Polar metabolites in dry Kabuli chickpea seeds (Cicer arietinum)

Kabuli chickpeas bought at grocery stores were freeze-dried, ground and extracted for water-soluble small molecules, which were analysed by reversed-phase LC-MS in positive ion mode. Legume seeds store much of their nitrogen as arginine-rich proteins and free amino acids.

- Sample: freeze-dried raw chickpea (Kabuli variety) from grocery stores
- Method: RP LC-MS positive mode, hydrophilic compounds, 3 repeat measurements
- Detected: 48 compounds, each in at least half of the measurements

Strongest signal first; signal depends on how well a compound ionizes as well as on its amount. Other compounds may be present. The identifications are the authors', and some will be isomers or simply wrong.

1. Arginine
2. Trigonelline
3. Choline
4. Glycerophosphocholine
5. Tryptophan
6. Tryptophan betaine
7. Proline
8. gamma-Glutamyltyrosine
9. N-Monomethylarginine
10. Lysine
11. Methionine
12. Adenosine
13. Nicotianamine
14. Phosphate
15. N6,N6-Dimethyllysine
16. Glycerophosphoethanolamine
17. Nicotinamide
18. 4-Acetamidobutanoic acid
19. Hercynine (tentative)
20. Glutathione
21. gamma-Glutamylhistidine
22. Citrulline
23. beta-Alanine
24. 4-Guanidinobutanoic acid
25. N,N,N-Trimethyl-alanylproline betaine
26. Glutamic acid gamma-methyl ester
27. N6-Methyllysine
28. Ornithine
29. Kynurenine
30. gamma-Glutamyltryptophan
31. Thiamine
32. 2-Hydroxyglutaric acid
33. Oxindolylalanine
34. Nicotinic acid
35. beta-Guanidinopropionic acid
36. Glycerol 3-phosphate
37. 5'-Methylthioadenosine
38. gamma-Glutamylcysteine
39. Cytosine
40. N-alpha-Acetylornithine
41. Ergothioneine
42. Thioproline
43. N-Acetylarginine
44. Imidazolelactic acid
45. Cysteinylglycine
46. 3-Amino-2-piperidone
47. Hydroxymethylpyrimidine
48. Glycylvaline	detected in 2 of 3

Arginine, a major nitrogen store in legume seeds, gives the strongest signal, and the betaine trigonelline, known to accumulate in legumes, is second. Tryptophan betaine (hypaphorine), which has been proposed as a dietary marker of chickpea and lentil intake, ranks high. Several gamma-glutamyl dipeptides and methylated lysines also appear.